# Glutathione hydrolase 1 proenzyme (GGT1) in Sus scrofa

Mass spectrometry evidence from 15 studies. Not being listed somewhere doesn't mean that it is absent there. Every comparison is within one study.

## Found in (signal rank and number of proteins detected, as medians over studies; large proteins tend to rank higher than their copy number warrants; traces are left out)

• ileal contents | rank 140 of 270 (1 study)
• kidney | rank 580 of 3300 (1 study)
• ileum | rank 780 of 3300 (1 study)
• cecum | rank 810 of 3500 (1 study)
• jejunum | rank 840 of 3500 (1 study)
• oocytes | rank 800 of 1700 (1 study)
• blood plasma | rank 710 of 1000 (1 study)
• endometrium | rank 2000 of 5100 (1 study)
• pancreas | rank 2300 of 6500 (2 studies, 1900 to 2600)
• lung | rank 2500 of 4600 (1 study)
• liver | rank 2800 of 5600 (1 study)
• granulosa cells | rank 2700 of 4300 (1 study)

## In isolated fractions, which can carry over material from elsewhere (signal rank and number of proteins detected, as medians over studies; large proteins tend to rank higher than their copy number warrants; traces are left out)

• seminal plasma, extracellular vesicles | rank 18 of 1500 (4 studies, 8 to 66)